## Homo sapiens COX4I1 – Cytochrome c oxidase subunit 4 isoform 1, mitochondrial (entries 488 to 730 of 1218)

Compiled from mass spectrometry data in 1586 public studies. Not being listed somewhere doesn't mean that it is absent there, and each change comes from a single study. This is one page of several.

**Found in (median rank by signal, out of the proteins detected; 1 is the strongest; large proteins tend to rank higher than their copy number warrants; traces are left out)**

SF188 cells — no. 490 of 2800 (1 study)
nasal mucosa — no. 460 of 2400 (2 studies, 430 to 480)
RKO cells — no. 670 of 5200 (9 studies, middle half 540 to 830)
UMRC-2 cells — no. 460 of 2400 (1 study)
thyroid — no. 410 of 1900 (3 studies, 97 to 730)
T2 cells — no. 640 of 4700 (1 study)
KGN cells — no. 600 of 4100 (3 studies, 380 to 640)
platelets — no. 520 of 3100 (7 studies, 280 to 1300)
SK-BR-3 cells — no. 700 of 5600 (3 studies, 370 to 2300)
hepatic stellate cells — no. 750 of 6400 (1 study)
blood neutrophils — no. 550 of 3500 (10 studies, middle half 400 to 870)
BT-549 cells — no. 790 of 7000 (3 studies, 460 to 1500)
neuroepithelial stem cells — no. 540 of 3200 (1 study)
Caco-2 cells — no. 630 of 4500 (7 studies, 240 to 950)
sonicate fluid — no. 490 of 2700 (1 study)
LP-1 cells — no. 850 of 8100 (1 study)
HaCaT cells — no. 450 of 2300 (10 studies, middle half 320 to 780)
LX-2 cells — no. 810 of 7300 (2 studies, 600 to 1000)
K029A cells — no. 770 of 6600 (1 study)
pluripotent stem cell-derived neurons — no. 600 of 4100 (1 study)
aortic smooth muscle cells — no. 690 of 5300 (1 study)
KM12L4a cells — no. 710 of 5600 (1 study)
gingival fibroblasts (Homo sapiens with Human alphaherpesvirus 1) — no. 680 of 5200 (1 study)
air-liquid interface bronchial epithelial cultures (Homo sapiens with Rhinovirus C) — no. 420 of 1900 (1 study)
naive T cells — no. 700 of 5400 (1 study)
U2OS cells — no. 670 of 4800 (20 studies, middle half 450 to 1200)
blood — no. 560 of 3400 (1 study)
visceral adipose tissue — no. 460 of 2300 (3 studies, 260 to 820)
chorionic villus — no. 250 of 680 (1 study)
high-grade glioma — no. 570 of 3500 (2 studies, 290 to 840)
Burkitt lymphoma tumor — no. 670 of 4900 (1 study)
KCNR cells — no. 900 of 8700 (1 study)
lung — no. 550 of 3200 (8 studies, middle half 280 to 720)
umbilical vein endothelial cells — no. 620 of 4100 (6 studies, 280 to 1500)
glioblastoma — no. 570 of 3400 (8 studies, middle half 380 to 760)
A673 cells — no. 750 of 5900 (2 studies, 620 to 880)
DLD-1 cells — no. 630 of 4200 (8 studies, middle half 570 to 700)
bone marrow reticulocytes — no. 410 of 1700 (1 study)
C1R cells — no. 460 of 2200 (1 study)
glioblastoma stem cells — no. 530 of 2900 (2 studies, 310 to 750)
melanoma — no. 840 of 7300 (3 studies, 660 to 3100)
MEL202 R625G-DEG cells — no. 870 of 7900 (1 study)
SeAx cells — no. 580 of 3500 (1 study)
ACH-3P cells — no. 500 of 2600 (1 study)
cancer-associated fibroblasts — no. 800 of 6700 (2 studies, 420 to 1200)
A1847 cells — no. 650 of 4400 (1 study)
skull — no. 640 of 4200 (2 studies, 260 to 1000)
SW48 cells — no. 580 of 3400 (1 study)
N/TERT keratinocytes — no. 680 of 4700 (1 study)
lung fibroblasts on scaffold — no. 200 of 390 (1 study)
seminal vesicle — no. 430 of 1800 (1 study)
bone marrow plasma cells — no. 700 of 4900 (2 studies, 250 to 1200)
HFFF2 cells — no. 820 of 6700 (1 study)
giant cell tumor of bone cells — no. 840 of 7000 (1 study)
myotubes — no. 500 of 2500 (3 studies, 470 to 1100)
TIG-3 cells — no. 820 of 6700 (1 study)
OECM-1 cells — no. 820 of 6700 (1 study)
frontal lobe — no. 550 of 3000 (1 study)
Huh7 cells (Homo sapiens with MERS coronavirus) — no. 840 of 6900 (1 study)
fibroblasts — no. 770 of 5700 (6 studies, 220 to 2600)
SW620 cells — no. 730 of 5000 (6 studies, 200 to 920)
EGI-1 cells — no. 780 of 5800 (1 study)
U251 cells — no. 760 of 5400 (3 studies, 570 to 900)
RPTEC/TERT1 cells — no. 600 of 3300 (2 studies, 410 to 790)
brown adipocytes — no. 580 of 3100 (1 study)
naive pluripotent stem cells — no. 680 of 4300 (1 study)
KARPAS-45 cells — no. 600 of 3400 (1 study)
cortical organoids — no. 730 of 4900 (4 studies, 530 to 1300)
HGEK-16 gingival keratinocytes (Homo sapiens with Aggregatibacter aphrophilus with Aggregatibacter actinomycetemcomitans) — no. 600 of 3300 (1 study)
1411H cells — no. 480 of 2100 (1 study)
HPAF-II cells — no. 540 of 2700 (3 studies, 170 to 560)
neuroblastoma cells — no. 540 of 2700 (2 studies, 520 to 570)
RMG-1 cells — no. 530 of 2500 (1 study)
MDA-MB-468 cells — no. 790 of 5600 (5 studies, 520 to 1700)
iPSC-derived podocytes — no. 620 of 3400 (1 study)
MFM223 and MDA-MB-231 cells — no. 890 of 6900 (1 study)
HPB-ALL cells — no. 610 of 3200 (1 study)
UPMD2 cells — no. 600 of 3200 (1 study)
GAMG cells — no. 890 of 7000 (2 studies, 760 to 1000)
LN-229 cells — no. 480 of 2000 (2 studies, 330 to 620)
skin-derived mast cells — no. 680 of 4100 (1 study)
osteosarcoma cells — no. 900 of 7100 (1 study)
MAST109 cells — no. 1000 of 8700 (1 study)
meninges — no. 570 of 2800 (2 studies, 230 to 900)
acute myeloid leukemia cells — no. 700 of 4300 (1 study)
breast — no. 700 of 4200 (4 studies, 410 to 1100)
GSC456 glioblastoma stem cells — no. 910 of 7000 (1 study)
C-28/I2 cells — no. 670 of 3800 (1 study)
MD55A3 cells — no. 960 of 7700 (1 study)
LM3 cells — no. 790 of 5300 (1 study)
cardiac fibroblasts — no. 620 of 3200 (2 studies, 530 to 710)
breast tumor — no. 620 of 3200 (9 studies, middle half 490 to 690)
MDA-MB-435 cells — no. 490 of 2000 (1 study)
MDA-MB-231 cells — no. 740 of 4600 (34 studies, middle half 550 to 1200)
NUGC cells — no. 520 of 2200 (1 study)
HUVEC-CS cells — no. 850 of 5900 (1 study)
hepatic progenitor cells — no. 640 of 3400 (1 study)
H4 neuroglioma cells — no. 650 of 3500 (1 study)
bone marrow mesenchymal stem cells — no. 700 of 4000 (3 studies, 190 to 1000)
HFF-1 cells (Homo sapiens with Monkeypox virus) — no. 610 of 3000 (1 study)
THP-1 macrophages — no. 700 of 4000 (10 studies, middle half 530 to 770)
H1688 cells — no. 520 of 2200 (1 study)
pancreatic duct-like organoids — no. 800 of 5200 (2 studies, 370 to 1200)
Mast97 cells — no. 1000 of 8700 (1 study)
CD34+ hematopoietic stem/progenitor cells — no. 930 of 7000 (1 study)
A549-hACE2 cells — no. 910 of 6700 (1 study)
oral squamous cell carcinoma — no. 750 of 4600 (1 study)
iPSC-derived endothelial cells — no. 920 of 6700 (1 study)
lymph node — no. 500 of 2000 (1 study)
glomeruli — no. 700 of 3800 (2 studies, 480 to 910)
ARPE-19 cells — no. 910 of 6600 (2 studies, 430 to 1400)
triple-negative breast cancer cells — no. 540 of 2300 (1 study)
testis — no. 700 of 3900 (2 studies, 430 to 980)
urinary bladder — no. 630 of 3100 (2 studies, 580 to 670)
SUM159PT cells — no. 840 of 5600 (6 studies, 320 to 2200)
HGEK-16 gingival keratinocytes — no. 630 of 3100 (1 study)
epithelial cells — no. 600 of 2900 (1 study)
ACHN cells — no. 660 of 3400 (1 study)
Ewing sarcoma xenograft tumors (Homo sapiens with Mus musculus) — no. 850 of 5600 (1 study)
CHME3 cells — no. 700 of 3800 (1 study)
HEK293T cells (Homo sapiens with Human immunodeficiency virus 2) — no. 320 of 820 (1 study)
HGEK-16 gingival keratinocytes (Homo sapiens with Aggregatibacter aphrophilus) — no. 660 of 3300 (1 study)
HLE-B3 cells — no. 780 of 4600 (1 study)
A549-hACE2 cells (Homo sapiens with Severe acute respiratory syndrome coronavirus 2) — no. 940 of 6700 (1 study)
A549 cells (Homo sapiens with Simian adenovirus Y25 with Severe acute respiratory syndrome coronavirus 2) — no. 920 of 6400 (1 study)
coronary artery endothelial cells — no. 720 of 3900 (4 studies, 380 to 1300)
2102Ep cells — no. 650 of 3200 (1 study)
teratoma — no. 680 of 3400 (1 study)
medulla oblongata — no. 630 of 2900 (1 study)
bronchial epithelial cells (Homo sapiens with Severe acute respiratory syndrome coronavirus 2) — no. 860 of 5400 (1 study)
bronchial epithelial cells (Homo sapiens with Severe acute respiratory syndrome-related coronavirus) — no. 860 of 5400 (1 study)
duodenum — no. 430 of 1300 (2 studies)
cerebral organoids — no. 870 of 5400 (9 studies, middle half 750 to 980)
LOUCY cells — no. 720 of 3600 (1 study)
Huh-7 Lunet cells — no. 620 of 2700 (1 study)
amygdala — no. 490 of 1700 (1 study)
ALL-SIL cells — no. 680 of 3300 (1 study)
urothelial tumoroids — no. 740 of 3800 (1 study)
HMC3 cells — no. 1100 of 8100 (2 studies, 510 to 1600)
Caki-2 cells — no. 680 of 3300 (1 study)
bronchoalveolar lavage fluid — no. 680 of 3200 (2 studies, 250 to 1100)
HK-2 cells (Homo sapiens with Severe acute respiratory syndrome coronavirus 2) — no. 790 of 4300 (1 study)
placenta barrier model — no. 1000 of 7000 (1 study)
Huh7 cells (Homo sapiens with Severe acute respiratory syndrome coronavirus 2) — no. 920 of 5900 (2 studies, 400 to 1400)
JSQ-3 cells — no. 690 of 3300 (1 study)
B cells — no. 650 of 2900 (3 studies, 270 to 1500)
epidermis — no. 520 of 1900 (5 studies, 170 to 790)
sputum — no. 570 of 2200 (2 studies, 530 to 610)
semen — no. 510 of 1800 (1 study)
HGEK-16 gingival keratinocytes (Homo sapiens with Aggregatibacter actinomycetemcomitans) — no. 700 of 3300 (1 study)
IMR-90 cells — no. 1100 of 7500 (1 study)
Capan-2 cells — no. 600 of 2400 (3 studies, 520 to 680)
Hs 766T cells — no. 600 of 2400 (2 studies, 400 to 800)
iPSC-derived astrocytes (Homo sapiens with JC polyomavirus) — no. 1100 of 7600 (1 study)
ECRF24 cells — no. 710 of 3300 (1 study)
small intestine epithelium — no. 370 of 890 (1 study)
cortical plate — no. 630 of 2600 (1 study)
HFFF-TERT fibroblasts (Homo sapiens with Human betaherpesvirus 5) — no. 1000 of 7000 (2 studies, 810 to 1300)
anus — no. 630 of 2600 (1 study)
MOLT-4 cells — no. 940 of 5600 (2 studies, 820 to 1100)
breast cell lines — no. 610 of 2300 (1 study)
HFFF-TERT fibroblasts (Homo sapiens with Vaccinia virus) — no. 1000 of 6900 (2 studies, 980 to 1100)
skeletal muscle organoids — no. 380 of 920 (1 study)
hTERT-BJ-5ta fibroblasts — no. 610 of 2300 (1 study)
NLF cells — no. 760 of 3600 (1 study)
NCI-H292 cells — no. 580 of 2000 (1 study)
TEX cells — no. 1100 of 6800 (1 study)
NCI-H838 cells — no. 720 of 3100 (1 study)
Caki-1 cells — no. 610 of 2200 (3 studies, 600 to 920)
A431/CCKBR cells — no. 770 of 3500 (1 study)
endothelial cells — no. 670 of 2700 (2 studies, 250 to 1100)
retinal pigment epithelium — no. 1100 of 7100 (1 study)
RERF-LC-KJ cells — no. 740 of 3300 (1 study)
SNU-387 cells — no. 1000 of 6300 (2 studies, 450 to 1600)
kidney tubular epithelial cells — no. 1200 of 9200 (1 study)
SUIT-2 cells — no. 620 of 2300 (2 studies, 480 to 770)
lens — no. 410 of 980 (1 study)
testicular peritubular cells — no. 660 of 2600 (2 studies)
AsPC-1 cells — no. 830 of 4000 (3 studies, 380 to 1100)
induced regulatory T cells — no. 780 of 3500 (1 study)
mitral valve — no. 720 of 3000 (1 study)
HaCaT cells (Homo sapiens with Human alphaherpesvirus 1) — no. 1000 of 5800 (1 study)
MelJuSo cells — no. 940 of 5000 (2 studies, 490 to 1400)
cervical squamous cell carcinoma cells — no. 1100 of 6300 (1 study)
gingival crevicular fluid (Homo sapiens with microbial community) — no. 660 of 2500 (1 study)
BJ-5ta cells — no. 1100 of 6400 (1 study)
SK-N-SH cells — no. 780 of 3300 (1 study)
WI-38 cells — no. 680 of 2500 (1 study)
MDA-MB-436 cells — no. 550 of 1600 (1 study)
SGBS preadipocytes — no. 690 of 2600 (1 study)
786-O cells — no. 320 of 550 (3 studies, 46 to 880)
colon organoids — no. 790 of 3300 (3 studies, 190 to 910)
MRC-5 cells (Homo sapiens with Simian adenovirus Y25 with Severe acute respiratory syndrome coronavirus 2) — no. 1100 of 5900 (1 study)
oral squamous cell carcinoma tissue — no. 560 of 1700 (1 study)
fibroblasts (Homo sapiens with human cytomegalovirus) — no. 1100 of 6600 (1 study)
carotid atherosclerotic plaque — no. 760 of 3000 (2 studies, 530 to 980)
PeTa cells — no. 840 of 3700 (1 study)
femoral artery — no. 840 of 3600 (1 study)
PC-3 and PC-3M cells — no. 720 of 2600 (1 study)
myospheres — no. 700 of 2500 (1 study)
mesangial cells — no. 1200 of 6800 (1 study)
metastatic pancreatic ductal adenocarcinoma tumor — no. 1200 of 7000 (1 study)
HPDE cells — no. 710 of 2500 (1 study)
SQ20B cells — no. 800 of 3200 (1 study)
92-1 cells — no. 770 of 2900 (1 study)
H4 cells — no. 1000 of 5100 (1 study)
honeycomb cyst airway — no. 850 of 3500 (1 study)
mesenchymal stem cells — no. 990 of 4800 (4 studies, 180 to 2100)
lymphoma cell lines — no. 1400 of 9100 (1 study)
kidney organoids — no. 890 of 3800 (2 studies, 540 to 1200)
bile — no. 650 of 2000 (2 studies, 510 to 790)
intestinal epithelial cell monolayers — no. 1100 of 5500 (1 study)
HFFF-TERT fibroblasts — no. 1200 of 6900 (2 studies)
gingiva — no. 550 of 1400 (1 study)
NCI-H1568 cells — no. 1200 of 7200 (1 study)
HBEC3-KT cells — no. 990 of 4600 (1 study)
MKN cells — no. 690 of 2200 (1 study)
chorionic villi — no. 490 of 1100 (2 studies, 450 to 530)
activated CD4+ T cells — no. 860 of 3400 (1 study)
neural stem cell spheroids — no. 760 of 2600 (1 study)
iPSC-derived cardioids — no. 1000 of 4600 (1 study)
endometrial stromal cells — no. 530 of 1300 (1 study)
hTERT RPE-1 cells — no. 1300 of 7100 (3 studies, 890 to 2400)
CHLA-266 cells — no. 780 of 2700 (1 study)
MO3.13 cells — no. 670 of 2000 (3 studies, 510 to 1100)
WM-266-4 cells — no. 750 of 2500 (1 study)
CFPAC-1 cells — no. 710 of 2200 (2 studies, 590 to 820)
RPE1 cells — no. 840 of 3000 (5 studies, 600 to 1200)
LNCaP-abl cells — no. 660 of 1900 (1 study)
HFE cells — no. 620 of 1700 (1 study)
KBM-7 cells — no. 1300 of 7500 (1 study)
RD cells (Homo sapiens with Enterovirus A71) — no. 780 of 2600 (1 study)
A549 cells (Homo sapiens with Human adenovirus C serotype 5) — no. 1200 of 5600 (1 study)
cancer cell lines — no. 1300 of 6900 (2 studies, 1200 to 1300)
H1792 cells — no. 830 of 2900 (1 study)
organotypic epidermis — no. 1300 of 6700 (1 study)
HFFF-TERT fibroblasts (Homo sapiens with human cytomegalovirus) — no. 1300 of 7300 (1 study)
A549 cells (Homo sapiens with Influenza B virus) — no. 1100 of 5300 (1 study)
articular chondrocytes — no. 1300 of 7200 (1 study)
paraganglioma — no. 910 of 3500 (1 study)
MKL-1 cells (Homo sapiens with Merkel cell polyomavirus) — no. 970 of 3900 (1 study)
trophectoderm stem cells — no. 860 of 3000 (1 study)
pancreatic cancer cell lines — no. 920 of 3500 (1 study)